== RAB6B (Ras-related protein Rab-6B), Bos taurus [A6QR46] ==

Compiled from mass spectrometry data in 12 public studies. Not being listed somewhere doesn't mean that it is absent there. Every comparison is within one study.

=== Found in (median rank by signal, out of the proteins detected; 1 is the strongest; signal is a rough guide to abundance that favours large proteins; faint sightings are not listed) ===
- milk somatic cells [#70 of 1500 (1 study)]
- submandibular gland [#210 of 3100 (1 study)]
- embryo [#240 of 1700 (1 study)]
- 4-6 cell embryo [#280 of 1600 (1 study)]
- milk [#260 of 410 (1 study)]
- 8-12 cell embryo [#510 of 1600 (1 study)]
- milk (Bos mutus with Bos taurus) [#260 of 410 (1 study)]
- cerebral cortex [#480 of 1200 (1 study)]
- cumulus cells [#1300 of 2100 (1 study)]
- arcuate nucleus [#2700 of 4300 (1 study)]

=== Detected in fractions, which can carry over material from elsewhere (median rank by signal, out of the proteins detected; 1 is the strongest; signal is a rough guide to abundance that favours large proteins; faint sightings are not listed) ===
- uterine fluid, extracellular vesicles [#130 of 2100 (1 study)]
- retinal rod outer segment discs, membranes [#74 of 380 (1 study)]
- lens cortex, insoluble fraction [#200 of 1200 (1 study)]
- rod outer segments, membranes [#860 of 2900 (1 study)]

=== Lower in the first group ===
- blastocyst vs 8-12 cell stage, in pools of 4 in vivo-developed embryos from Holstein donor cows: 13x (n=4)

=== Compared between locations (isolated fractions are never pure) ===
- outer cortex region 2 vs inner cortex, in soluble fraction of lens cortex fiber cells from bovine lenses: 1.8x lower (n=4)